## Caenorhabditis elegans Catalase (ctl-3)

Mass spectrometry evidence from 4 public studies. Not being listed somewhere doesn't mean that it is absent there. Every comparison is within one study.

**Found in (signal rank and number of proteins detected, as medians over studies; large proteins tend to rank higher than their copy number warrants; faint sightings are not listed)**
* dauer larva — #1100 of 3100 (1 study)
* whole organism — #3400 of 5300 (1 study)

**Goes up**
* day 5 vs day 1 of adulthood, wild type, in whole adult C. elegans worms: 4.4x (n=4)
* day 15 vs day 1 of adulthood, wild type, in whole adult C. elegans worms: 3.2x (n=4)
* daf-2(e1370) vs wild type, both at day 15 of adulthood, in whole adult C. elegans worms: 3.9x (n=4)
* adult day 12 vs adult day 2, both control RNAi, in whole adult Caenorhabditis elegans worms fed E. coli HT115: 3.8x (n=5)

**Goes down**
* L3 larvae (exiting dauer) vs dauer larvae, in whole daf-2(e1370) mutant Caenorhabditis elegans larvae: quantified only in dauer (n=3)
* ncl-1 RNAi vs control RNAi at adult day 6, in whole adult Caenorhabditis elegans worms fed E. coli HT115: 1.6x (n=5)